== SAUSA300_0055 Alcohol dehydrogenase, zinc-containing in Staphylococcus aureus [A0A0H2XI08] ==

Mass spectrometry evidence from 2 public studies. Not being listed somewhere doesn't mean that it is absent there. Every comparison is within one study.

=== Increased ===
* 6 h vs 3 h of growth, in cells of Staphylococcus aureus USA300 LAC grown in TSB: 2.5-fold (n=4)
* 16 h vs 3 h of growth, in cells of Staphylococcus aureus USA300 LAC grown in TSB: 6.4-fold (n=4)

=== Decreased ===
* 500 µM 2,2-dipyridyl (6 h) vs untreated, in Staphylococcus aureus USA300 LAC wild-type cells grown in TSB: 2-fold (n=3)